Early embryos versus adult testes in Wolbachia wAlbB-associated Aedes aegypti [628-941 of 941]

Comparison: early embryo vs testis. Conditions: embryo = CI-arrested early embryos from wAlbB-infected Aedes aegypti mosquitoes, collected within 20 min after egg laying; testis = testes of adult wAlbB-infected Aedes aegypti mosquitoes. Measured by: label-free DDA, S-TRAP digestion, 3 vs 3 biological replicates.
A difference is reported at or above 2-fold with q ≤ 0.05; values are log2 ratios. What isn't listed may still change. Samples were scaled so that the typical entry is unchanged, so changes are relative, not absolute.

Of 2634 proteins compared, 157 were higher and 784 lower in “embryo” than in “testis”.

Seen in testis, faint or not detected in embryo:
{"Gene name": 5566173, "Description": "DM10 domain-containing protein", "Replicates detected": "3/3"}
{"Gene name": 5567126, "Description": "Vinculin", "Replicates detected": "3/3"}
{"Gene name": 5576285, "Description": "TIP41-like protein", "Replicates detected": "3/3"}
{"Gene name": 110676896, "Description": "DUF4485 domain-containing protein", "Replicates detected": "3/3"}
{"Gene name": 5567242, "Description": "Uncharacterized protein", "Replicates detected": "3/3"}
{"Gene name": 5569443, "Description": "SMB domain-containing protein", "Replicates detected": "3/3"}
{"Gene name": 5570663, "Description": "Calcyphosine-like calmodulin domain", "Replicates detected": "3/3"}
{"Gene name": 5572647, "Description": "Paramyosin", "Replicates detected": "3/3"}
{"Gene name": 5576045, "Description": "peptidylprolyl isomerase", "Replicates detected": "3/3"}
{"Gene name": 5572256, "Description": "Signal transducer and activator of transcription", "Replicates detected": "3/3"}
{"Gene name": 5575278, "Description": "glutathione transferase", "Replicates detected": "3/3"}
{"Gene name": 110679567, "Description": "Cilia- and flagella-associated protein 58 central coiled coil domain-containing protein", "Replicates detected": "3/3"}
{"Gene name": 5576678, "Description": "ABC transporter domain-containing protein", "Replicates detected": "3/3"}
{"Gene name": 5570507, "Description": "DIS3-like exonuclease 2", "Replicates detected": "3/3"}
{"Gene name": 5568867, "Description": "Cullin family profile domain-containing protein", "Replicates detected": "3/3"}
{"Gene name": 5570323, "Description": "Uncharacterized protein", "Replicates detected": "3/3"}
{"Gene name": 5566808, "Description": "Uncharacterized protein", "Replicates detected": "3/3"}
{"Gene name": 5575910, "Description": "Uncharacterized protein", "Replicates detected": "3/3"}
{"Gene name": 5567330, "Description": "Ciliary microtubule inner protein 2A-C-like domain-containing protein", "Replicates detected": "3/3"}
{"Gene name": 5568862, "Description": "Ubiquilin-like protein", "Replicates detected": "3/3"}
{"Gene name": 110677031, "Description": "Coatomer subunit gamma", "Replicates detected": "3/3"}
{"Gene name": 5570072, "Description": "Coiled-coil domain-containing protein 39", "Replicates detected": "3/3"}
{"Gene name": 5569005, "Description": "Uncharacterized protein", "Replicates detected": "3/3"}
{"Gene name": 5567167, "Description": "MICOS complex subunit", "Replicates detected": "3/3"}
{"Gene name": 5564749, "Description": "Uncharacterized protein", "Replicates detected": "3/3"}
{"Gene name": 5568802, "Description": "Uncharacterized protein", "Replicates detected": "3/3"}
{"Gene name": 5577678, "Description": "Calcyclin-binding protein", "Replicates detected": "3/3"}
{"Gene name": 5579025, "Description": "methylcrotonoyl-CoA carboxylase", "Replicates detected": "3/3"}
{"Gene name": 5569280, "Description": "Vesicle transport protein USE1", "Replicates detected": "3/3"}
{"Gene name": 5569076, "Description": "RNA helicase", "Replicates detected": "3/3"}
{"Gene name": 5573494, "Description": "C3H1-type domain-containing protein", "Replicates detected": "3/3"}
{"Gene name": 5578008, "Description": "Signal recognition particle subunit SRP72", "Replicates detected": "3/3"}
{"Gene name": 110673999, "Description": "Uncharacterized protein", "Replicates detected": "3/3"}
{"Gene name": "Ars2", "Description": "Serrate RNA effector molecule homolog", "Replicates detected": "3/3"}
{"Gene name": 5577779, "Description": "Serrate RNA effector molecule homolog", "Replicates detected": "3/3"}
{"Gene name": 5567928, "Description": "N-acetyl-D-glucosamine kinase", "Replicates detected": "3/3"}
{"Gene name": 5577411, "Description": "NADP-dependent oxidoreductase domain-containing protein", "Replicates detected": "3/3"}
{"Gene name": "Gnpda1", "Description": "Glucosamine-6-phosphate deaminase", "Replicates detected": "3/3"}
{"Gene name": 5573995, "Description": "Uncharacterized protein", "Replicates detected": "3/3"}
{"Gene name": 5576594, "Description": "Protein Mo25", "Replicates detected": "3/3"}
{"Gene name": 5563951, "Description": "Uncharacterized protein", "Replicates detected": "3/3"}
{"Gene name": 5578265, "Description": "Uncharacterized protein", "Replicates detected": "3/3"}
{"Gene name": 5576975, "Description": "Uncharacterized protein", "Replicates detected": "3/3"}
{"Gene name": 5564078, "Description": "Uncharacterized protein", "Replicates detected": "3/3"}
{"Gene name": 5570810, "Description": "Acyl-coenzyme A oxidase", "Replicates detected": "3/3"}
{"Gene name": 5573175, "Description": "Adaptor protein pacsin", "Replicates detected": "3/3"}
{"Gene name": 5568500, "Description": "Ubiquitination factor E4", "Replicates detected": "3/3"}
{"Gene name": 5573872, "Description": "RNA helicase", "Replicates detected": "3/3"}
{"Gene name": 5565788, "Description": "Major facilitator superfamily (MFS) profile domain-containing protein", "Replicates detected": "3/3"}
{"Gene name": 5572366, "Description": "Endophilin-A", "Replicates detected": "3/3"}
{"Gene name": 5576067, "Description": "Uncharacterized protein", "Replicates detected": "3/3"}
{"Gene name": 5566633, "Description": "BSD domain-containing protein", "Replicates detected": "3/3"}
{"Gene name": 5565118, "Description": "Alpha-aminoadipic semialdehyde synthase, mitochondrial", "Replicates detected": "3/3"}
{"Gene name": 5568734, "Description": "BCL2-associated athanogene 6", "Replicates detected": "3/3"}
{"Gene name": 5571310, "Description": "Uncharacterized protein", "Replicates detected": "3/3"}
{"Gene name": 5567500, "Description": "39S ribosomal protein L12, mitochondrial", "Replicates detected": "3/3"}
{"Gene name": 110675429, "Description": "Uncharacterized protein", "Replicates detected": "3/3"}
{"Gene name": 5575706, "Description": "L-lactate dehydrogenase", "Replicates detected": "3/3"}
{"Gene name": 5565050, "Description": "Coatomer subunit beta", "Replicates detected": "3/3"}
{"Gene name": 5573221, "Description": "Uncharacterized protein", "Replicates detected": "3/3"}
{"Gene name": 5565330, "Description": "NAD(P)-binding domain-containing protein", "Replicates detected": "3/3"}
{"Gene name": 5564397, "Description": "Dynein regulatory complex subunit 4", "Replicates detected": "3/3"}
{"Gene name": 110675613, "Description": "Uncharacterized protein", "Replicates detected": "3/3"}
{"Gene name": 110680584, "Description": "Troponin t, invertebrate", "Replicates detected": "3/3"}
{"Gene name": 110674160, "Description": "Rna-binding protein cabeza", "Replicates detected": "3/3"}
{"Gene name": 110681333, "Description": "MMS19 nucleotide excision repair protein", "Replicates detected": "3/3"}
{"Gene name": 110680701, "Description": "Histone H2A", "Replicates detected": "3/3"}
{"Gene name": 5578461, "Description": "Histone H2A", "Replicates detected": "3/3"}
{"Gene name": 5577334, "Description": "MMS19 nucleotide excision repair protein", "Replicates detected": "3/3"}
{"Gene name": 5572076, "Description": "VWFC domain-containing protein", "Replicates detected": "3/3"}
{"Gene name": 5576914, "Description": "Uncharacterized protein", "Replicates detected": "3/3"}
{"Gene name": 5573650, "Description": "Uncharacterized protein", "Replicates detected": "3/3"}
{"Gene name": "AAEL006684", "Description": "Cytokine-like nuclear factor N-PAC", "Replicates detected": "3/3"}
{"Gene name": 5567118, "Description": "Uncharacterized protein", "Replicates detected": "3/3"}
{"Gene name": 5568239, "Description": "Cytokine-like nuclear factor N-PAC", "Replicates detected": "3/3"}
{"Gene name": 5565097, "Description": "Uncharacterized protein", "Replicates detected": "3/3"}
{"Gene name": 5577524, "Description": "Fatty acid desaturase domain-containing protein", "Replicates detected": "3/3"}
{"Gene name": 110676462, "Description": "Uncharacterized protein", "Replicates detected": "3/3"}
{"Gene name": 5579027, "Description": "ClpX-type ZB domain-containing protein", "Replicates detected": "3/3"}
{"Gene name": 5578031, "Description": "Uncharacterized protein", "Replicates detected": "3/3"}
{"Gene name": 5565614, "Description": "Uncharacterized protein", "Replicates detected": "3/3"}
{"Gene name": 5565255, "Description": "Aldehyde dehydrogenase domain-containing protein", "Replicates detected": "3/3"}
{"Gene name": 5567575, "Description": "N-myc downstream regulated", "Replicates detected": "3/3"}
{"Gene name": 5565282, "Description": "glutaryl-CoA dehydrogenase (ETF)", "Replicates detected": "3/3"}
{"Gene name": 5568502, "Description": "Ensconsin", "Replicates detected": "3/3"}
{"Gene name": 110678190, "Description": "Uncharacterized protein", "Replicates detected": "3/3"}
{"Gene name": 110679879, "Description": "Uncharacterized protein", "Replicates detected": "3/3"}
{"Gene name": 5570559, "Description": "2-oxoisovalerate dehydrogenase subunit alpha", "Replicates detected": "3/3"}
{"Gene name": 5566450, "Description": "PDZ domain-containing protein", "Replicates detected": "3/3"}
{"Gene name": 5573954, "Description": "Uncharacterized protein", "Replicates detected": "3/3"}
{"Gene name": 5563713, "Description": "Uncharacterized protein", "Replicates detected": "3/3"}
{"Gene name": 5574647, "Description": "von Willebrand factor A domain-containing protein 8", "Replicates detected": "3/3"}
{"Gene name": 5579143, "Description": "non-specific serine/threonine protein kinase", "Replicates detected": "3/3"}
{"Gene name": 5578442, "Description": "Dynein heavy chain", "Replicates detected": "3/3"}
{"Gene name": 110675640, "Description": "Uncharacterized protein", "Replicates detected": "3/3"}
{"Gene name": 5575539, "Description": "Uncharacterized protein", "Replicates detected": "3/3"}
{"Gene name": 5566901, "Description": "Fumarylacetoacetase-like C-terminal domain-containing protein", "Replicates detected": "3/3"}
{"Gene name": 5571825, "Description": "Uncharacterized protein", "Replicates detected": "3/3"}
{"Gene name": 5580009, "Description": "Uncharacterized protein", "Replicates detected": "3/3"}
{"Gene name": 5570462, "Description": "Ablim", "Replicates detected": "3/3"}
{"Gene name": 5574015, "Description": "Troponin I", "Replicates detected": "3/3"}
{"Gene name": 5573011, "Description": "Phosphatidate cytidylyltransferase", "Replicates detected": "3/3"}
{"Gene name": 110681189, "Description": "Thioredoxin domain-containing protein", "Replicates detected": "3/3"}
{"Gene name": 5576420, "Description": "Uncharacterized protein", "Replicates detected": "3/3"}
{"Gene name": 5566167, "Description": "Uncharacterized protein", "Replicates detected": "3/3"}
{"Gene name": 5570313, "Description": "Eukaryotic translation initiation factor 2A", "Replicates detected": "3/3"}
{"Gene name": 5572474, "Description": "Sidoreflexin", "Replicates detected": "3/3"}
{"Gene name": 5564504, "Description": "Uncharacterized protein", "Replicates detected": "3/3"}
{"Gene name": 5569430, "Description": "Amidohydrolase-related domain-containing protein", "Replicates detected": "3/3"}
{"Gene name": 5566462, "Description": "ADF-H domain-containing protein", "Replicates detected": "3/3"}
{"Gene name": 5578596, "Description": "F-actin-capping protein subunit alpha", "Replicates detected": "3/3"}
{"Gene name": 110674164, "Description": "SH3 domain-containing protein", "Replicates detected": "3/3"}
{"Gene name": 5579878, "Description": "Uncharacterized protein", "Replicates detected": "3/3"}
{"Gene name": "twf", "Description": "Twinfilin", "Replicates detected": "3/3"}
{"Gene name": 23687495, "Description": "RanBP2-type domain-containing protein", "Replicates detected": "3/3"}
{"Gene name": 5575040, "Description": "Uncharacterized protein", "Replicates detected": "3/3"}
{"Gene name": 5579374, "Description": "Protein-L-isoaspartate O-methyltransferase", "Replicates detected": "3/3"}
{"Gene name": 5568289, "Description": "Iron-sulfur clusters transporter ABCB7, mitochondrial", "Replicates detected": "3/3"}
{"Gene name": 5572531, "Description": "Uncharacterized protein", "Replicates detected": "3/3"}
{"Gene name": 5564769, "Description": "GrpE protein homolog", "Replicates detected": "3/3"}
{"Gene name": 5566003, "Description": "Superoxide dismutase", "Replicates detected": "3/3"}
{"Gene name": 5566471, "Description": "Annexin", "Replicates detected": "3/3"}
{"Gene name": 5574367, "Description": "Uncharacterized protein", "Replicates detected": "3/3"}
{"Gene name": 5576535, "Description": "Uncharacterized protein", "Replicates detected": "3/3"}
{"Gene name": 5572571, "Description": "DNA polymerase alpha subunit B", "Replicates detected": "3/3"}
{"Gene name": 5566357, "Description": "Hepatocyte growth factor-regulated tyrosine kinase substrate", "Replicates detected": "3/3"}
{"Gene name": 5571437, "Description": "HTH La-type RNA-binding domain-containing protein", "Replicates detected": "3/3"}
{"Gene name": 5563857, "Description": "Chilling-inducible protein, putative", "Replicates detected": "3/3"}
{"Gene name": 110674644, "Description": "Uncharacterized protein", "Replicates detected": "3/3"}
{"Gene name": 5573956, "Description": "Bis(5'-nucleosyl)-tetraphosphatase [asymmetrical]", "Replicates detected": "3/3"}
{"Gene name": 5567793, "Description": "NADH dehydrogenase [ubiquinone] 1 alpha subcomplex subunit 6", "Replicates detected": "3/3"}
{"Gene name": 5580084, "Description": "Putative hydroxypyruvate isomerase", "Replicates detected": "3/3"}
{"Gene name": 5566495, "Description": "Transketolase-like pyrimidine-binding domain-containing protein", "Replicates detected": "3/3"}
{"Gene name": 5565520, "Description": "methenyltetrahydrofolate cyclohydrolase", "Replicates detected": "3/3"}
{"Gene name": 5577016, "Description": "Uncharacterized protein", "Replicates detected": "3/3"}
{"Gene name": "AAEL003336", "Description": "RNA-splicing ligase RtcB homolog", "Replicates detected": "3/3"}
{"Gene name": 5567385, "Description": "DZF domain-containing protein", "Replicates detected": "3/3"}
{"Gene name": 5568333, "Description": "Protein deacetylase HDAC6", "Replicates detected": "3/3"}
{"Gene name": 5570325, "Description": "Uncharacterized protein", "Replicates detected": "3/3"}
{"Gene name": 5564934, "Description": "AB hydrolase-1 domain-containing protein", "Replicates detected": "3/3"}
{"Gene name": 5579840, "Description": "BAT2_N domain-containing protein", "Replicates detected": "3/3"}
{"Gene name": 23687393, "Description": "Chromo domain-containing protein", "Replicates detected": "3/3"}
{"Gene name": 5569604, "Description": "EF-hand domain-containing protein", "Replicates detected": "3/3"}
{"Gene name": 5572349, "Description": "Trimethyllysine dioxygenase, mitochondrial", "Replicates detected": "3/3"}
{"Gene name": 5565763, "Description": "Vitellogenin domain-containing protein", "Replicates detected": "3/3"}
{"Gene name": 110680285, "Description": "Uncharacterized protein", "Replicates detected": "3/3"}
{"Gene name": 5566771, "Description": "RanBD1 domain-containing protein", "Replicates detected": "3/3"}
{"Gene name": 5567298, "Description": "Chromo domain-containing protein", "Replicates detected": "3/3"}
{"Gene name": 5566662, "Description": "NADH dehydrogenase [ubiquinone] 1 alpha subcomplex subunit 13", "Replicates detected": "3/3"}
{"Gene name": 110674641, "Description": "Uncharacterized protein", "Replicates detected": "3/3"}
{"Gene name": 5564063, "Description": "ZAD domain-containing protein", "Replicates detected": "3/3"}
{"Gene name": 5575152, "Description": "Elongation factor Ts, mitochondrial", "Replicates detected": "3/3"}
{"Gene name": 5579929, "Description": "Uncharacterized protein", "Replicates detected": "3/3"}
{"Gene name": 5565281, "Description": "Ketoreductase domain-containing protein", "Replicates detected": "3/3"}
{"Gene name": 5571156, "Description": "UBC core domain-containing protein", "Replicates detected": "3/3"}
{"Gene name": "AAEL000331", "Description": "Elongation factor Ts, mitochondrial", "Replicates detected": "3/3"}
{"Gene name": "A0A6E8PGD1", "Description": "Uncharacterized protein", "Replicates detected": "3/3"}
{"Gene name": 5570060, "Description": "Uncharacterized protein", "Replicates detected": "3/3"}
{"Gene name": 5569523, "Description": "Radial spoke head protein 9 homolog", "Replicates detected": "3/3"}
{"Gene name": 5572244, "Description": "Uncharacterized protein", "Replicates detected": "3/3"}
{"Gene name": 110679265, "Description": "Isochorismatase domain-containing protein 1", "Replicates detected": "3/3"}
{"Gene name": 5572652, "Description": "Protein sly1 homolog", "Replicates detected": "3/3"}
{"Gene name": 5575372, "Description": "Uncharacterized protein", "Replicates detected": "3/3"}
{"Gene name": 5569213, "Description": "Uncharacterized protein", "Replicates detected": "3/3"}
{"Gene name": 5564626, "Description": "Vacuolar protein", "Replicates detected": "3/3"}
{"Gene name": 5566110, "Description": "Uncharacterized protein", "Replicates detected": "3/3"}
{"Gene name": 5580173, "Description": "Uncharacterized protein", "Replicates detected": "3/3"}
{"Gene name": 5572121, "Description": "Cytochrome c oxidase assembly factor 3", "Replicates detected": "3/3"}
{"Gene name": 5566344, "Description": "Alpha-carbonic anhydrase domain-containing protein", "Replicates detected": "3/3"}
{"Gene name": 5567061, "Description": "Structural maintenance of chromosomes protein", "Replicates detected": "3/3"}
{"Gene name": 23687805, "Description": "Uncharacterized protein", "Replicates detected": "3/3"}
{"Gene name": "Adk2", "Description": "Adenylate kinase", "Replicates detected": "3/3"}
{"Gene name": 5566352, "Description": "Uncharacterized protein", "Replicates detected": "3/3"}
{"Gene name": 110679199, "Description": "Uncharacterized protein", "Replicates detected": "3/3"}
{"Gene name": 5564858, "Description": "Chromobox-like protein 1", "Replicates detected": "3/3"}
{"Gene name": 5570558, "Description": "Serpin domain-containing protein", "Replicates detected": "3/3"}
{"Gene name": 5574245, "Description": "Dynein light intermediate chain", "Replicates detected": "3/3"}
{"Gene name": 5576131, "Description": "asparaginase", "Replicates detected": "3/3"}
{"Gene name": 5573862, "Description": "Uncharacterized protein", "Replicates detected": "3/3"}
{"Gene name": 5575671, "Description": "xanthine dehydrogenase", "Replicates detected": "3/3"}
{"Gene name": 5566764, "Description": "Uncharacterized protein", "Replicates detected": "3/3"}
{"Gene name": "Tret1", "Description": "Facilitated trehalose transporter Tret1", "Replicates detected": "3/3"}
{"Gene name": 5567521, "Description": "Dynactin subunit 1", "Replicates detected": "3/3"}
{"Gene name": 110681181, "Description": "Uncharacterized protein", "Replicates detected": "3/3"}
{"Gene name": "AGT", "Description": "Alanine--glyoxylate aminotransferase", "Replicates detected": "3/3"}
{"Gene name": 5564315, "Description": "Major facilitator superfamily (MFS) profile domain-containing protein", "Replicates detected": "3/3"}
{"Gene name": 5579927, "Description": "Uncharacterized protein", "Replicates detected": "3/3"}
{"Gene name": 5568287, "Description": "Chromo domain-containing protein", "Replicates detected": "3/3"}
{"Gene name": 110678287, "Description": "Uncharacterized protein", "Replicates detected": "3/3"}
{"Gene name": 5578269, "Description": "Farnesyl pyrophosphate synthase", "Replicates detected": "3/3"}
{"Gene name": 110676363, "Description": "Glucosyl/glucuronosyl transferases", "Replicates detected": "3/3"}
{"Gene name": 110680527, "Description": "Uncharacterized protein", "Replicates detected": "3/3"}
{"Gene name": 5577897, "Description": "Uncharacterized protein", "Replicates detected": "3/3"}
{"Gene name": 23687786, "Description": "Uncharacterized protein", "Replicates detected": "3/3"}
{"Gene name": 5571382, "Description": "Uncharacterized protein", "Replicates detected": "3/3"}
{"Gene name": 5575167, "Description": "Ferritin", "Replicates detected": "3/3"}
{"Gene name": 5563714, "Description": "Ubiquitin conjugation factor E4 A", "Replicates detected": "3/3"}
{"Gene name": 5573070, "Description": "Uncharacterized protein", "Replicates detected": "3/3"}
{"Gene name": 110678743, "Description": "Uncharacterized protein", "Replicates detected": "3/3"}
{"Gene name": 5574930, "Description": "Phosphoacetylglucosamine mutase", "Replicates detected": "3/3"}
{"Gene name": 5573027, "Description": "Uncharacterized protein", "Replicates detected": "3/3"}
{"Gene name": 5568016, "Description": "RRM domain-containing protein", "Replicates detected": "3/3"}
{"Gene name": 5576360, "Description": "Mitochondrial pyruvate carrier", "Replicates detected": "3/3"}
{"Gene name": 5563937, "Description": "Uncharacterized protein", "Replicates detected": "3/3"}
{"Gene name": 5574282, "Description": "DnaJ homolog l(2)tid, mitochondrial", "Replicates detected": "3/3"}
{"Gene name": 5566429, "Description": "Rna-binding protein cabeza", "Replicates detected": "3/3"}
{"Gene name": 23687450, "Description": "Uncharacterized protein", "Replicates detected": "3/3"}
{"Gene name": 110679428, "Description": "Uncharacterized protein", "Replicates detected": "3/3"}
{"Gene name": 110675610, "Description": "Retrotransposon gag domain-containing protein", "Replicates detected": "3/3"}
{"Gene name": "AAEL004701", "Description": "Argininosuccinate synthase", "Replicates detected": "3/3"}
{"Gene name": 5569471, "Description": "phosphatidylinositol-3-phosphatase", "Replicates detected": "3/3"}
{"Gene name": 5580206, "Description": "C2HC/C3H-type domain-containing protein", "Replicates detected": "3/3"}
{"Gene name": 5565409, "Description": "Innexin", "Replicates detected": "3/3"}
{"Gene name": "A0A6E8PGE7", "Description": "Uncharacterized protein", "Replicates detected": "3/3"}
{"Gene name": 5572563, "Description": "SAP domain-containing protein", "Replicates detected": "3/3"}
{"Gene name": 5564011, "Description": "Uncharacterized protein", "Replicates detected": "3/3"}
{"Gene name": 110679570, "Description": "Uncharacterized protein", "Replicates detected": "3/3"}
{"Gene name": 5569279, "Description": "Uncharacterized protein", "Replicates detected": "3/3"}
{"Gene name": 5566652, "Description": "Kinesin light chain", "Replicates detected": "3/3"}
{"Gene name": 5569735, "Description": "Uncharacterized protein", "Replicates detected": "3/3"}
{"Gene name": 5576703, "Description": "Uncharacterized protein", "Replicates detected": "3/3"}
{"Gene name": 5567464, "Description": "Calcium channel flower", "Replicates detected": "3/3"}
{"Gene name": 5574348, "Description": "Growth and transformation-dependent protein", "Replicates detected": "3/3"}
{"Gene name": 5577591, "Description": "Transmembrane protein 192", "Replicates detected": "3/3"}
{"Gene name": 5577284, "Description": "Uncharacterized protein", "Replicates detected": "3/3"}
{"Gene name": 5570125, "Description": "Uncharacterized protein", "Replicates detected": "3/3"}
{"Gene name": 5577552, "Description": "Glycoside hydrolase family 19 catalytic domain-containing protein", "Replicates detected": "3/3"}
{"Gene name": 110680642, "Description": "ALIX V-shaped domain-containing protein", "Replicates detected": "3/3"}
{"Gene name": 5573433, "Description": "Thioredoxin domain-containing protein 9", "Replicates detected": "3/3"}
{"Gene name": 5570895, "Description": "Transcription elongation factor", "Replicates detected": "3/3"}
{"Gene name": 5571495, "Description": "Galactose-1-phosphate uridylyltransferase", "Replicates detected": "3/3"}
{"Gene name": 5569218, "Description": "SUN domain-containing protein", "Replicates detected": "3/3"}
{"Gene name": 5571000, "Description": "m7GpppX diphosphatase", "Replicates detected": "3/3"}
{"Gene name": 5573547, "Description": "Cytokine-like nuclear factor N-PAC", "Replicates detected": "3/3"}
{"Gene name": 5571586, "Description": "Uncharacterized protein", "Replicates detected": "3/3"}
{"Gene name": 5570335, "Description": "Uncharacterized protein", "Replicates detected": "3/3"}
{"Gene name": 5570546, "Description": "Acylphosphatase", "Replicates detected": "3/3"}
{"Gene name": 5570080, "Description": "Charged multivesicular body protein 2a", "Replicates detected": "3/3"}
{"Gene name": 5573513, "Description": "Uncharacterized protein", "Replicates detected": "3/3"}
{"Gene name": 110675611, "Description": "Retrotransposon gag domain-containing protein", "Replicates detected": "3/3"}
{"Gene name": 5576570, "Description": "RRM domain-containing protein", "Replicates detected": "3/3"}
{"Gene name": 5572315, "Description": "EF-hand domain-containing family member C2", "Replicates detected": "3/3"}
{"Gene name": 5563916, "Description": "Histone H2A/H2B/H3 domain-containing protein", "Replicates detected": "3/3"}
{"Gene name": 5564672, "Description": "2-oxo-4-hydroxy-4-carboxy-5-ureidoimidazoline decarboxylase", "Replicates detected": "3/3"}
{"Gene name": 110680452, "Description": "SWI/SNF complex subunit SMARCC2", "Replicates detected": "3/3"}
{"Gene name": 5577628, "Description": "Dynein axonemal light chain 1", "Replicates detected": "3/3"}
{"Gene name": 5576553, "Description": "(S)-3-amino-2-methylpropionate transaminase", "Replicates detected": "3/3"}
{"Gene name": 5563854, "Description": "Uncharacterized protein", "Replicates detected": "3/3"}
{"Gene name": 5577327, "Description": "Transmembrane emp24 domain-containing protein eca", "Replicates detected": "3/3"}
{"Gene name": 5572478, "Description": "Vacuolar H+-ATPase V1 sector subunit D", "Replicates detected": "3/3"}
{"Gene name": 5571745, "Description": "Serine/threonine-protein phosphatase", "Replicates detected": "3/3"}
{"Gene name": 5566529, "Description": "Pre-mRNA-processing factor 19", "Replicates detected": "3/3"}
{"Gene name": 5573392, "Description": "hydroxymethylglutaryl-CoA lyase", "Replicates detected": "3/3"}
{"Gene name": 5566106, "Description": "TOG domain-containing protein", "Replicates detected": "3/3"}
{"Gene name": 110677892, "Description": "Uncharacterized protein", "Replicates detected": "3/3"}
{"Gene name": 5575286, "Description": "Uncharacterized protein", "Replicates detected": "3/3"}
{"Gene name": 110680753, "Description": "SAP domain-containing protein", "Replicates detected": "3/3"}
{"Gene name": 110676807, "Description": "DUF4795 domain-containing protein", "Replicates detected": "3/3"}
{"Gene name": 23687932, "Description": "Beta-glucuronidase", "Replicates detected": "3/3"}
{"Gene name": 5575800, "Description": "Gamma-glutamylcyclotransferase", "Replicates detected": "3/3"}
{"Gene name": 5567090, "Description": "HECT domain-containing protein", "Replicates detected": "3/3"}
{"Gene name": 5567091, "Description": "Charged multivesicular body protein 5", "Replicates detected": "3/3"}
{"Gene name": 5575805, "Description": "Uncharacterized protein", "Replicates detected": "3/3"}
{"Gene name": 5568555, "Description": "Uncharacterized protein", "Replicates detected": "3/3"}
{"Gene name": 5571047, "Description": "Transcription factor MBF1", "Replicates detected": "3/3"}
{"Gene name": 5564534, "Description": "Phosphatidylglycerophosphatase and protein-tyrosine phosphatase 1", "Replicates detected": "3/3"}
{"Gene name": "AAEL001501", "Description": "Anamorsin homolog", "Replicates detected": "3/3"}
{"Gene name": 5576517, "Description": "Cytokine-like nuclear factor N-PAC", "Replicates detected": "3/3"}
{"Gene name": 5573116, "Description": "Uncharacterized protein", "Replicates detected": "3/3"}
{"Gene name": 5564124, "Description": "NADP-dependent oxidoreductase domain-containing protein", "Replicates detected": "3/3"}
{"Gene name": 5569196, "Description": "Uncharacterized protein", "Replicates detected": "3/3"}
{"Gene name": 5570461, "Description": "Major facilitator superfamily (MFS) profile domain-containing protein", "Replicates detected": "3/3"}
{"Gene name": 5566724, "Description": "Uncharacterized protein", "Replicates detected": "3/3"}
{"Gene name": 5573492, "Description": "Translocation protein SEC62", "Replicates detected": "3/3"}
{"Gene name": 5567836, "Description": "SH3 domain-containing protein", "Replicates detected": "3/3"}
{"Gene name": 5570678, "Description": "Uncharacterized protein", "Replicates detected": "3/3"}
{"Gene name": 5579338, "Description": "Uncharacterized protein", "Replicates detected": "3/3"}
{"Gene name": 5564379, "Description": "RNA helicase", "Replicates detected": "3/3"}
{"Gene name": 5567804, "Description": "Cysteinylglycine-S-conjugate dipeptidase", "Replicates detected": "3/3"}
{"Gene name": 110675339, "Description": "Uncharacterized protein", "Replicates detected": "3/3"}
{"Gene name": 5575078, "Description": "peptidylprolyl isomerase", "Replicates detected": "3/3"}
{"Gene name": 5572561, "Description": "Uncharacterized protein", "Replicates detected": "3/3"}
{"Gene name": 5574333, "Description": "Prefoldin subunit 4", "Replicates detected": "3/3"}
{"Gene name": 5566608, "Description": "Uncharacterized protein", "Replicates detected": "3/3"}
{"Gene name": 5574328, "Description": "PDZ domain-containing protein", "Replicates detected": "3/3"}
{"Gene name": 5571752, "Description": "Microtubule-associated protein Jupiter", "Replicates detected": "3/3"}
{"Gene name": 5569174, "Description": "Uncharacterized protein", "Replicates detected": "3/3"}
{"Gene name": 5572541, "Description": "alanine transaminase", "Replicates detected": "3/3"}
{"Gene name": 5565384, "Description": "PIH1 domain-containing protein 1", "Replicates detected": "3/3"}
{"Gene name": 5574565, "Description": "SURF1-like protein", "Replicates detected": "3/3"}
{"Gene name": 5570017, "Description": "Uncharacterized protein", "Replicates detected": "3/3"}
{"Gene name": 5572265, "Description": "RNA helicase", "Replicates detected": "3/3"}
{"Gene name": 5570090, "Description": "Uncharacterized protein", "Replicates detected": "3/3"}
{"Gene name": 5566678, "Description": "Uncharacterized protein", "Replicates detected": "3/3"}
{"Gene name": 5564835, "Description": "Tetratricopeptide repeat protein 14 homolog", "Replicates detected": "3/3"}
{"Gene name": 23687671, "Description": "Uncharacterized protein", "Replicates detected": "3/3"}
{"Gene name": 110680965, "Description": "Band 4.1 C-terminal domain-containing protein", "Replicates detected": "3/3"}
{"Gene name": 5579800, "Description": "non-specific serine/threonine protein kinase", "Replicates detected": "3/3"}
{"Gene name": 5576084, "Description": "Aminotransferase class I/classII domain-containing protein", "Replicates detected": "3/3"}
{"Gene name": 5564537, "Description": "Peptide-N(4)-(N-acetyl-beta-glucosaminyl)asparagine amidase", "Replicates detected": "3/3"}
{"Gene name": 5564010, "Description": "Vesicle-associated membrane protein 7", "Replicates detected": "3/3"}
{"Gene name": 5574609, "Description": "Uncharacterized protein", "Replicates detected": "3/3"}
{"Gene name": 5569849, "Description": "Uncharacterized protein", "Replicates detected": "3/3"}
{"Gene name": 5575287, "Description": "Uncharacterized protein", "Replicates detected": "3/3"}
{"Gene name": 110674637, "Description": "non-specific serine/threonine protein kinase", "Replicates detected": "3/3"}
{"Gene name": 5568431, "Description": "Ion transport domain-containing protein", "Replicates detected": "3/3"}
{"Gene name": 5570138, "Description": "AAEL008100-PA", "Replicates detected": "3/3"}
{"Gene name": 5569470, "Description": "Phosphorylase b kinase regulatory subunit", "Replicates detected": "3/3"}
{"Gene name": 5573884, "Description": "Kinesin-like protein", "Replicates detected": "3/3"}
{"Gene name": 110678469, "Description": "Putative ubiquinone oxidoreductase ndufs8/23 kDa subunit", "Replicates detected": "3/3"}
{"Gene name": 5568099, "Description": "CTLH domain-containing protein", "Replicates detected": "3/3"}
{"Gene name": 5580112, "Description": "Uncharacterized protein", "Replicates detected": "3/3"}
{"Gene name": 5564513, "Description": "WD_REPEATS_REGION domain-containing protein", "Replicates detected": "3/3"}
{"Gene name": 5570913, "Description": "Importin N-terminal domain-containing protein", "Replicates detected": "3/3"}